**Saccharomyces cerevisiae MVP1 Sorting nexin MVP1**

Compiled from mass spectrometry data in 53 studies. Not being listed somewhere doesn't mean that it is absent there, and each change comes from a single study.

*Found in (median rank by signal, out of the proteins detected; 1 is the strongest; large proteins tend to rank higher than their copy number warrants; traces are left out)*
  cultured cells [rank 1700 of 3600 (49 studies, middle half 1400 to 2100)]
  meiotic cells [rank 1500 of 2600 (1 study)]

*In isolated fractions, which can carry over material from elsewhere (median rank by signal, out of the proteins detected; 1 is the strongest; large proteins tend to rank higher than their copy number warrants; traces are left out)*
  cultured cells, vacuoles [rank 290 of 1200 (2 studies, 280 to 300)]

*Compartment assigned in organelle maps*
  endosome [yeast cells]

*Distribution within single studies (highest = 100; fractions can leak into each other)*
  fractions of cultured cells: 6,000 g pellet 100, 12,000 g pellet 90, 24,000 g pellet 88, 78,000 g pellet 59, down to cytosol 11

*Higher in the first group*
  tunicamycin (4 h) vs untreated, in rpn4 deletion cells, in wild-type Saccharomyces cerevisiae cells grown in SCD medium: 1.7-fold (n=4)
  desiccated and rehydrated soluble fraction vs total lysate, in clarified lysate of Saccharomyces cerevisiae BY4742 cells from log-phase culture: 1.6-fold (n=3)
  vps1 deletion vs wild type, in vacuoles isolated from Saccharomyces cerevisiae cells: 5.1-fold (n=3)

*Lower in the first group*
  tryptophan-lacking vs tryptophan-containing medium, both in hydroxyurea, in ymr1∆ inp53∆ mutant Saccharomyces cerevisiae cells: 2.7-fold (n=3)